## Rattus norvegicus Ykt6, Synaptobrevin homolog YKT6

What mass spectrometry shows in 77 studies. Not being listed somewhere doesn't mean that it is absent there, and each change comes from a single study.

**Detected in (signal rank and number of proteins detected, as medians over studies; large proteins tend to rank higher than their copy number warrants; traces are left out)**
* cerebral cortex	no. 420 of 3900 (1 study)
* nucleus accumbens	no. 540 of 5900 (2 studies, 330 to 760)
* oligodendrocyte precursor cells	no. 460 of 3400 (1 study)
* medial prefrontal cortex	no. 700 of 4500 (1 study)
* lateral septum	no. 650 of 3800 (1 study)
* ependymal cells	no. 390 of 1100 (1 study)
* medial amygdala	no. 780 of 4500 (1 study)
* cultured neuronal cells	no. 940 of 6300 (1 study)
* hippocampus	no. 830 of 4400 (9 studies, middle half 780 to 940)
* INS-1E cells	no. 1100 of 6300 (2 studies, 970 to 1200)
* INS-1 832/13 cells	no. 800 of 3200 (1 study)
* neocortex	no. 920 of 3300 (1 study)
* brain	no. 920 of 3200 (9 studies, middle half 760 to 1000)
* spermatocytes	no. 1100 of 4300 (1 study)
* astrocytes	no. 1000 of 3700 (1 study)
* cortical neurons	no. 1000 of 3300 (2 studies, 870 to 1100)
* RCS cells	no. 1000 of 3400 (1 study)
* neurointermediate lobe of pituitary	no. 1600 of 7400 (2 studies, 1600 to 1700)
* NR8383 cells	no. 1200 of 3700 (2 studies, 560 to 1800)
* spinal cord	no. 1500 of 5500 (4 studies, 890 to 3300)
* spermatids	no. 1300 of 4200 (1 study)
* cerebellar white matter	no. 1500 of 4900 (1 study)
* prostate	no. 1300 of 3900 (1 study)
* cardiomyocyte-neuron co-culture	no. 1100 of 2500 (1 study)
* cardiac fibroblasts	no. 1200 of 2800 (1 study)
* frontal cortex	no. 1700 of 5800 (2 studies, 1500 to 1900)
* trigeminal ganglion	no. 1600 of 4800 (1 study)
* PC12 cells	no. 1400 of 3600 (3 studies, 670 to 1400)
* kidney tubules	no. 1800 of 5900 (1 study)
* NR8383 macrophages	no. 890 of 1300 (1 study)
* C6 cells	no. 910 of 1300 (1 study)
* lung	no. 1800 of 5100 (3 studies, 1100 to 2200)
* cerebellum molecular layer	no. 1800 of 5100 (1 study)
* testis	no. 1400 of 3000 (4 studies, 1000 to 1800)
* kidney	no. 1900 of 5100 (5 studies, 1300 to 2700)
* cardiomyocytes	no. 1700 of 4000 (3 studies, 1400 to 2300)
* spleen	no. 1500 of 2600 (1 study)
* heart	no. 2300 of 6400 (3 studies, 2200 to 4200)
* urine	no. 1300 of 1900 (1 study)
* R28 cells	no. 1900 of 4200 (1 study)
* right atrium	no. 2300 of 5700 (1 study)
* heart left ventricle	no. 1800 of 3400 (3 studies, 1400 to 2700)
* left atrium	no. 2300 of 5600 (1 study)
* cochlea	no. 1400 of 2000 (1 study)
* glomerulus	no. 2500 of 6200 (1 study)
* bone marrow mesenchymal stromal cells	no. 2800 of 7300 (1 study)
* thymus	no. 2200 of 3800 (1 study)
* right ventricle	no. 2600 of 5300 (1 study)
* Sertoli cells	no. 2400 of 4400 (1 study)
* skeletal muscle	no. 2200 of 3400 (1 study)
* left ventricle	no. 2700 of 5400 (1 study)
* submandibular gland	no. 2600 of 4700 (1 study)
* liver	no. 3000 of 5600 (2 studies, 2300 to 3800)
* primitive heart tube	no. 3600 of 7100 (1 study)
* INS-1 cells	no. 3300 of 5000 (1 study)
* heart primordium	no. 4200 of 7200 (1 study)

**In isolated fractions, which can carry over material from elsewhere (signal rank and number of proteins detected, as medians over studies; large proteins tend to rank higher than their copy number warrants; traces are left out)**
* INS-1E cells, cytoplasm	no. 800 of 6800 (1 study)
* cultured neuronal cells, culture medium	no. 620 of 2900 (1 study)
* hippocampus, synaptosomes	no. 610 of 2100 (1 study)
* cultured neurons, membranes	no. 650 of 2300 (1 study)
* frontal cortex, synaptosomes	no. 1200 of 6700 (1 study)

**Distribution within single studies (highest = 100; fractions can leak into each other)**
* brain 100, testis 42, lung 33, kidney 26, down to liver 7
* fractions of INS-1E cells: cytoplasm 100, whole 43, nucleus 11, membranes 4

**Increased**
* Tbx18 transduction vs GFP transduction [neonatal rat ventricular myocytes in culture]: 1.4-fold (n=5)

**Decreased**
* 3 days of differentiation vs undifferentiated myoblasts [membrane-enriched fraction of rat L6 myoblast cell line differentiated into myotubes]: 1.5-fold (n=3)
* 7-day myotubes vs undifferentiated myoblasts [membrane-enriched fraction of rat L6 myoblast cell line differentiated into myotubes]: 1.8-fold (n=3)

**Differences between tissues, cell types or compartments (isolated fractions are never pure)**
* synaptic vesicle fraction vs synaptosome fraction [Rattus norvegicus brain]: 2.1-fold lower (n=3)
* brain vs liver [Rattus norvegicus]: quantified only in brain (n=3)
* cytoplasm vs total lysate [Rattus norvegicus INS-1E cells]: 1.7-fold higher (n=3)
* membrane fraction vs total lysate [Rattus norvegicus INS-1E cells]: 13-fold lower (n=3)
* nucleus vs total lysate [Rattus norvegicus INS-1E cells]: 4.3-fold lower (n=3)
* liver vs brain [Rattus norvegicus]: 15-fold lower (n=8, technical repeats)
* testis vs liver, both fresh frozen [Rattus norvegicus]: 2.4-fold higher (n=4)